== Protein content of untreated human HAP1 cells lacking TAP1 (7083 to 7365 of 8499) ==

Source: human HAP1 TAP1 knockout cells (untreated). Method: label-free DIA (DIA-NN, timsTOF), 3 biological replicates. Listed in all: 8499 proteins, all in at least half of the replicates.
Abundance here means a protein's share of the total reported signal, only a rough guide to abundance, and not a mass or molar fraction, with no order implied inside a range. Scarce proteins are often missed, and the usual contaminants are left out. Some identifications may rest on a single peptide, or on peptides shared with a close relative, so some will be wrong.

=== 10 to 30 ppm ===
gene,protein id,protein name
ABHD4,Q8TB40,(Lyso)-N-acylphosphatidylethanolamine lipase
ABHD5,Q8WTS1,1-acylglycerol-3-phosphate O-acyltransferase ABHD5
ABITRAM,Q9NX38,Protein Abitram
ABRAXAS1,Q6UWZ7,BRCA1-A complex subunit Abraxas 1
ACP6,Q9NPH0,Lysophosphatidic acid phosphatase type 6
ADAT2,Q7Z6V5,tRNA-specific adenosine deaminase 2
AGGF1,Q8N302,Angiogenic factor with G patch and FHA domains 1
AIRIM,Q9NX04,AFG2-interacting ribosome maturation factor
AKTIP,Q9H8T0,AKT-interacting protein
ALDH1A3,P47895,Retinaldehyde dehydrogenase 3
ALKBH1,Q13686,Nucleic acid dioxygenase ALKBH1
ALKBH7,Q9BT30,"Alpha-ketoglutarate-dependent dioxygenase alkB homolog 7, mitochondrial"
ALKBH8,Q96BT7,tRNA (carboxymethyluridine(34)-5-O)-methyltransferase ALKBH8
ANGEL1,Q9UNK9,Protein angel homolog 1
ANK2,Q01484,Ankyrin-2
ANKRD39,Q53RE8,Ankyrin repeat domain-containing protein 39
AP4B1,Q9Y6B7,AP-4 complex subunit beta-1
APBB2,Q92870,Amyloid beta precursor protein binding family B member 2
APEX2,Q9UBZ4,DNA-(apurinic or apyrimidinic site) endonuclease 2
APPBP2,Q92624,Amyloid protein-binding protein 2
ARID4A,P29374,AT-rich interactive domain-containing protein 4A
ARL6IP1,Q15041,ADP-ribosylation factor-like protein 6-interacting protein 1
ASAP2,O43150,"Arf-GAP with SH3 domain, ANK repeat and PH domain-containing protein 2"
ATF6,P18850,Cyclic AMP-dependent transcription factor ATF-6 alpha
ATF6B,Q99941,Cyclic AMP-dependent transcription factor ATF-6 beta
ATP7B,P35670,Copper-transporting ATPase 2
ATXN7L2,Q5T6C5,Ataxin-7-like protein 2
B4GALNT1,Q00973,"Beta-1,4 N-acetylgalactosaminyltransferase 1"
B4GALT7,Q9UBV7,"Beta-1,4-galactosyltransferase 7"
BCL2L2,Q92843,Bcl-2-like protein 2
BLTP2,Q14667,Bridge-like lipid transfer protein family member 2
BOLA3,Q53S33,BolA-like protein 3
BRCA2,P51587,Breast cancer type 2 susceptibility protein
BRF1,Q92994,Transcription factor IIIB 90 kDa subunit
BRMS1L,Q5PSV4,Breast cancer metastasis-suppressor 1-like protein
BSDC1,Q9NW68,BSD domain-containing protein 1
BTN3A3,O00478,Butyrophilin subfamily 3 member A3
BTRC,Q9Y297,F-box/WD repeat-containing protein 1A
C1QL4,Q86Z23,Complement C1q-like protein 4
C2orf69,Q8N8R5,Mitochondrial protein C2orf69
C7orf25,Q9BPX7,UPF0415 protein C7orf25
CACUL1,Q86Y37,CDK2-associated and cullin domain-containing protein 1
CASKIN2,Q8WXE0,Caskin-2
CASTOR1,Q8WTX7,Cytosolic arginine sensor for mTORC1 subunit 1
CCND1,P24385,G1/S-specific cyclin-D1
CDC42EP3,Q9UKI2,Cdc42 effector protein 3
CELSR1,Q9NYQ6,Cadherin EGF LAG seven-pass G-type receptor 1
CENPT,Q96BT3,Centromere protein T
CEP120,Q8N960,Centrosomal protein of 120 kDa
CEP68,Q76N32,Centrosomal protein of 68 kDa
CFAP410,O43822,Cilia- and flagella-associated protein 410
CLCN5,P51795,H(+)/Cl(-) exchange transporter 5
CLDN1,O95832,Claudin-1
CLEC16A,Q2KHT3,Protein CLEC16A
CLUAP1,Q96AJ1,Clusterin-associated protein 1
CPAP,Q9HC77,Centrosomal P4.1-associated protein
CROT,Q9UKG9,Peroxisomal carnitine O-octanoyltransferase
CSPP1,Q1MSJ5,Centrosome and spindle pole-associated protein 1
CTSV,O60911,Cathepsin L2
CXCL16,Q9H2A7,C-X-C motif chemokine 16
CYTH1,Q15438,Cytohesin-1
DBF4,Q9UBU7,Protein DBF4 homolog A
DCAF12,Q5T6F0,DDB1- and CUL4-associated factor 12
DENND5A,Q6IQ26,DENN domain-containing protein 5A
DEPDC1,Q5TB30,DEP domain-containing protein 1A
DGKQ,P52824,Diacylglycerol kinase theta
DNAJB9,Q9UBS3,DnaJ homolog subfamily B member 9
DPY19L4,Q7Z388,Probable C-mannosyltransferase DPY19L4
DUSP11,O75319,RNA/RNP complex-1-interacting phosphatase
DYNLL2,Q96FJ2,"Dynein light chain 2, cytoplasmic"
EBAG9,O00559,Receptor-binding cancer antigen expressed on SiSo cells
EEF1AKMT4-ECE2,P0DPD8,EEF1AKMT4-ECE2 readthrough transcript protein
EEIG2,Q5T8I3,EEIG family member 2
EFCAB14,O75071,EF-hand calcium-binding domain-containing protein 14
EFNA5,P52803,Ephrin-A5
EIF4EBP2,Q13542,Eukaryotic translation initiation factor 4E-binding protein 2
EPC1,Q9H2F5,Enhancer of polycomb homolog 1
ERICH5,Q6P6B1,Glutamate-rich protein 5
EZH1,Q92800,Histone-lysine N-methyltransferase EZH1
F13A1,P00488,Coagulation factor XIII A chain
F8A1,P23610,40-kDa huntingtin-associated protein
FAM107B,Q9H098,Protein FAM107B
FAM185A,Q8N0U4,Protein FAM185A
FAM204A,Q9H8W3,Protein FAM204A
FAM219A,Q8IW50,Protein FAM219A
FBXL16,Q8N461,F-box/LRR-repeat protein 16
FGD4,Q96M96,"FYVE, RhoGEF and PH domain-containing protein 4"
FGFRL1,Q8N441,Fibroblast growth factor receptor-like 1
FHIP1B,Q8N612,FHF complex subunit HOOK-interacting protein 1B
FITM2,Q8N6M3,Acyl-coenzyme A diphosphatase FITM2
FOXC1,Q12948,Forkhead box protein C1
FOXN3,O00409,Forkhead box protein N3
FYN,P06241,Tyrosine-protein kinase Fyn
GALNS,P34059,N-acetylgalactosamine-6-sulfatase
GAP43,P17677,Neuromodulin
GATAD1,Q8WUU5,GATA zinc finger domain-containing protein 1
GFOD2,Q3B7J2,Glucose-fructose oxidoreductase domain-containing protein 2
GIPC3,Q8TF64,PDZ domain-containing protein GIPC3
GLI3,P10071,Transcriptional activator GLI3
GTF2H5,Q6ZYL4,General transcription factor IIH subunit 5
GTF3A,Q92664,Transcription factor IIIA
HEG1,Q9ULI3,Protein HEG homolog 1
HEMK2,Q9Y5N5,Methyltransferase HEMK2
HPS4,Q9NQG7,BLOC-3 complex member HPS4
IFRD1,O00458,Interferon-related developmental regulator 1
IFT80,Q9P2H3,Intraflagellar transport protein 80 homolog
IGFBPL1,Q8WX77,Insulin-like growth factor-binding protein-like 1
INA,Q16352,Alpha-internexin
INO80B,Q9C086,INO80 complex subunit B
INPP1,P49441,Inositol polyphosphate 1-phosphatase
IRF2,P14316,Interferon regulatory factor 2
IRF7,Q92985,Interferon regulatory factor 7
ITPKC,Q96DU7,Inositol-trisphosphate 3-kinase C
KCTD20,Q7Z5Y7,BTB/POZ domain-containing protein KCTD20
KIF13A,Q9H1H9,Kinesin-like protein KIF13A
KIZ,Q2M2Z5,Centrosomal protein kizuna
KLF13,Q9Y2Y9,Krueppel-like factor 13
KPNA5,O15131,Importin subunit alpha-6
LANCL3,Q6ZV70,LanC-like protein 3
LDB2,O43679,LIM domain-binding protein 2
LIMK1,P53667,LIM domain kinase 1
LIPT2,A6NK58,"Octanoyl-[acyl-carrier-protein]:protein N-octanoyltransferase LIPT2, mitochondrial"
LMBR1,Q8WVP7,Limb region 1 protein homolog
LPCAT2,Q7L5N7,Lysophosphatidylcholine acyltransferase 2
LPCAT4,Q643R3,Lysophospholipid acyltransferase LPCAT4
LRFN1,Q9P244,Leucine-rich repeat and fibronectin type III domain-containing protein 1
LRFN3,Q9BTN0,Leucine-rich repeat and fibronectin type-III domain-containing protein 3
LRRC28,Q86X40,Leucine-rich repeat-containing protein 28
MAGEE1,Q9HCI5,Melanoma-associated antigen E1
MAGI1,Q96QZ7,"Membrane-associated guanylate kinase, WW and PDZ domain-containing protein 1"
MAGI3,Q5TCQ9,"Membrane-associated guanylate kinase, WW and PDZ domain-containing protein 3"
MAPK8IP3,Q9UPT6,C-Jun-amino-terminal kinase-interacting protein 3
MCPH1,Q8NEM0,Microcephalin
METTL25,Q8N6Q8,Probable methyltransferase-like protein 25
MEX3B,Q6ZN04,RNA-binding protein MEX3B
MINK1,Q8N4C8,Misshapen-like kinase 1
MKRN1,Q9UHC7,E3 ubiquitin-protein ligase makorin-1
MLLT11,Q13015,Protein AF1q
MOB3A,Q96BX8,MOB kinase activator 3A
MON1B,Q7L1V2,Vacuolar fusion protein MON1 homolog B
MTIF3,Q9H2K0,"Translation initiation factor IF-3, mitochondrial"
MTRF1L,Q9UGC7,"Peptide chain release factor 1-like, mitochondrial"
MTSS2,Q765P7,Protein MTSS 2
MTUS1,Q9ULD2,Microtubule-associated tumor suppressor 1
NAA16,Q6N069,"N-alpha-acetyltransferase 16, NatA auxiliary subunit"
NAB1,Q13506,NGFI-A-binding protein 1
NAV3,Q8IVL0,Neuron navigator 3
NCOA1,Q15788,Nuclear receptor coactivator 1
NDUFAF6,Q330K2,"NADH dehydrogenase (ubiquinone) complex I, assembly factor 6"
NDUFB1,O75438,NADH dehydrogenase [ubiquinone] 1 beta subcomplex subunit 1
NEBL,O76041,Nebulette
NEK2,P51955,Serine/threonine-protein kinase Nek2
NEU3,Q9UQ49,Sialidase-3
NFATC2,Q13469,"Nuclear factor of activated T-cells, cytoplasmic 2"
NFYA,P23511,Nuclear transcription factor Y subunit alpha
NIN,Q8N4C6,Ninein
NOL3,O60936,Nucleolar protein 3
NOL4L,Q96MY1,Nucleolar protein 4-like
NUDT10,Q8NFP7,Diphosphoinositol polyphosphate phosphohydrolase 3-alpha
NUDT6,P53370,Nucleoside diphosphate-linked moiety X motif 6
NUS1,Q96E22,Dehydrodolichyl diphosphate synthase complex subunit NUS1
OMA1,Q96E52,"Metalloendopeptidase OMA1, mitochondrial"
OSBP2,Q969R2,Oxysterol-binding protein 2
PACS2,Q86VP3,Phosphofurin acidic cluster sorting protein 2
PAFAH2,Q99487,"Platelet-activating factor acetylhydrolase 2, cytoplasmic"
PAQR4,Q8N4S7,Progestin and adipoQ receptor family member 4
PARD6G,Q9BYG4,Partitioning defective 6 homolog gamma
PCDH18,Q9HCL0,Protocadherin-18
PCSK6,P29122,Proprotein convertase subtilisin/kexin type 6
PDK2,Q15119,"[Pyruvate dehydrogenase (acetyl-transferring)] kinase isozyme 2, mitochondrial"
PDP2,Q9P2J9,"[Pyruvate dehydrogenase [acetyl-transferring]]-phosphatase 2, mitochondrial"
PET100,P0DJ07,"Protein PET100 homolog, mitochondrial"
PEX13,Q92968,Peroxisomal membrane protein PEX13
PEX2,P28328,Peroxisome biogenesis factor 2
PFKFB2,O60825,"6-phosphofructo-2-kinase/fructose-2,6-bisphosphatase 2"
PGM5,Q15124,Phosphoglucomutase-like protein 5
PHLPP2,Q6ZVD8,PH domain leucine-rich repeat-containing protein phosphatase 2
PIGX,Q8TBF5,"GPI alpha-1,4-mannosyltransferase I, stabilizing subunit"
PIK3AP1,Q6ZUJ8,Phosphoinositide 3-kinase adapter protein 1
PITX1,P78337,Pituitary homeobox 1
PLEKHA8,Q96JA3,Pleckstrin homology domain-containing family A member 8
PLEKHH3,Q7Z736,Pleckstrin homology domain-containing family H member 3
PLXNC1,O60486,Plexin-C1
PNKD,Q8N490,Probable thioesterase PNKD
POC1A,Q8NBT0,POC1 centriolar protein homolog A
POC1B,Q8TC44,POC1 centriolar protein homolog B
POP5,Q969H6,Ribonuclease P/MRP protein subunit POP5
PPP1R11,O60927,E3 ubiquitin-protein ligase PPP1R11
PPP1R13L,Q8WUF5,RelA-associated inhibitor
PPP2R3A,Q06190,Serine/threonine-protein phosphatase 2A regulatory subunit B'' subunit alpha
PRR3,P79522,Proline-rich protein 3
PTP4A2,Q12974,Protein tyrosine phosphatase type IVA 2
PTPN18,Q99952,Tyrosine-protein phosphatase non-receptor type 18
PTPRK,Q15262,Receptor-type tyrosine-protein phosphatase kappa
PUS7L,Q9H0K6,Pseudouridylate synthase PUS7L
PWWP2B,Q6NUJ5,PWWP domain-containing protein 2B
QSOX1,O00391,Sulfhydryl oxidase 1
R3HDM2,Q9Y2K5,R3H domain-containing protein 2
RAB39A,Q14964,Ras-related protein Rab-39A
RAB40C,Q96S21,Ras-related protein Rab-40C
RBCK1,Q9BYM8,RanBP-type and C3HC4-type zinc finger-containing protein 1
RFX5,P48382,DNA-binding protein RFX5
RFXAP,O00287,Regulatory factor X-associated protein
RIC8B,Q9NVN3,Chaperone Ric-8B
RIMKLA,Q8IXN7,N-acetylaspartylglutamate synthase A
RINT1,Q6NUQ1,RAD50-interacting protein 1
RNF146,Q9NTX7,E3 ubiquitin-protein ligase RNF146
RNF216,Q9NWF9,E3 ubiquitin-protein ligase RNF216
RTEL1,Q9NZ71,Regulator of telomere elongation helicase 1
RTN4R,Q9BZR6,Reticulon-4 receptor
SANBR,Q6NSI8,SANT and BTB domain regulator of class switch recombination
SCAP,Q12770,Sterol regulatory element-binding protein cleavage-activating protein
SEC11C,Q9BY50,Signal peptidase complex catalytic subunit SEC11C
SELENOM,Q8WWX9,Selenoprotein M
SERAC1,Q96JX3,Protein SERAC1
SESN1,Q9Y6P5,Sestrin-1
SIK3,Q9Y2K2,Serine/threonine-protein kinase SIK3
SIKE1,Q9BRV8,Suppressor of IKBKE 1
SIX4,Q9UIU6,Homeobox protein SIX4
SKIL,P12757,Ski-like protein
SLC25A28,Q96A46,Mitoferrin-2
SLC25A32,Q9H2D1,Solute carrier family 25 member 32
SLC31A1,O15431,High affinity copper uptake protein 1
SLC35B4,Q969S0,Nucleotide sugar transporter SLC35B4
SLC38A7,Q9NVC3,Sodium-coupled neutral amino acid transporter 7
SLC39A7,Q92504,Zinc transporter SLC39A7
SLC46A1,Q96NT5,Proton-coupled folate transporter
SLC5A3,P53794,Sodium/myo-inositol cotransporter
SLITRK5,O94991,SLIT and NTRK-like protein 5
SMURF2,Q9HAU4,E3 ubiquitin-protein ligase SMURF2
SNAPC3,Q92966,snRNA-activating protein complex subunit 3
SOCS6,O14544,Suppressor of cytokine signaling 6
SOX13,Q9UN79,Transcription factor SOX-13
SPAG1,Q07617,Sperm-associated antigen 1
SPHK2,Q9NRA0,Sphingosine kinase 2
ST7,Q9NRC1,Suppressor of tumorigenicity 7 protein
STARD4,Q96DR4,StAR-related lipid transfer protein 4
TAF1B,Q53T94,TATA box-binding protein-associated factor RNA polymerase I subunit B
TBC1D8B,Q0IIM8,TBC1 domain family member 8B
TGFB1I1,O43294,Transforming growth factor beta-1-induced transcript 1 protein
TGM2,P21980,Protein-glutamine gamma-glutamyltransferase 2
THEMIS2,Q5TEJ8,Protein THEMIS2
THUMPD2,Q9BTF0,U6 snRNA (guanine-N(2))-methyltransferase THUMPD2
TMEM50A,O95807,Transmembrane protein 50A
TMEM63A,O94886,Mechanosensitive cation channel TMEM63A
TMPPE,Q6ZT21,Transmembrane protein with metallophosphoesterase domain
TMT1B,Q6UX53,Thiol S-methyltransferase TMT1B
TNIP1,Q15025,TNFAIP3-interacting protein 1
TRADD,Q15628,Tumor necrosis factor receptor type 1-associated DEATH domain protein
TRAF3,Q13114,TNF receptor-associated factor 3
TRAF7,Q6Q0C0,E3 ubiquitin-protein ligase TRAF7
TRAPPC6A,O75865,Trafficking protein particle complex subunit 6A
TRMT44,Q8IYL2,Probable tRNA (uracil-O(2)-)-methyltransferase
TTC14,Q96N46,Tetratricopeptide repeat protein 14
TULP3,O75386,Tubby-related protein 3
TXNRD3,Q86VQ6,Thioredoxin reductase 3
UBE3B,Q7Z3V4,Ubiquitin-protein ligase E3B
UBN1,Q9NPG3,Ubinuclein-1
ULK1,O75385,Serine/threonine-protein kinase ULK1
UPRT,Q96BW1,Uracil phosphoribosyltransferase homolog
USP25,Q9UHP3,Ubiquitin carboxyl-terminal hydrolase 25
USP38,Q8NB14,Ubiquitin carboxyl-terminal hydrolase 38
UTF1,Q5T230,Undifferentiated embryonic cell transcription factor 1
WASHC2C,Q9Y4E1,WASH complex subunit 2C
WDFY2,Q96P53,WD repeat and FYVE domain-containing protein 2
WHR1,P49842,Winged helix repair factor 1
WWOX,Q9NZC7,WW domain-containing oxidoreductase
YAE1,Q9NRH1,Protein YAE1 homolog
YDJC,A8MPS7,Carbohydrate deacetylase
YY1AP1,Q9H869,YY1-associated protein 1
ZBTB7A,O95365,Zinc finger and BTB domain-containing protein 7A
ZDHHC17,Q8IUH5,Palmitoyltransferase ZDHHC17
ZDHHC18,Q9NUE0,Palmitoyltransferase ZDHHC18
ZFX,P17010,Zinc finger X-chromosomal protein
ZFYVE27,Q5T4F4,Protrudin
ZNF107,Q9UII5,Zinc finger protein 107
ZNF131,P52739,Zinc finger protein 131
ZNF268,Q14587,Zinc finger protein 268
ZNF280D,Q6N043,Zinc finger protein 280D
ZNF670,Q9BS34,Zinc finger protein 670
ZNF8,P17098,Zinc finger protein 8
ZSCAN29,Q8IWY8,Zinc finger and SCAN domain-containing protein 29
ZSWIM8,A7E2V4,Zinc finger SWIM domain-containing protein 8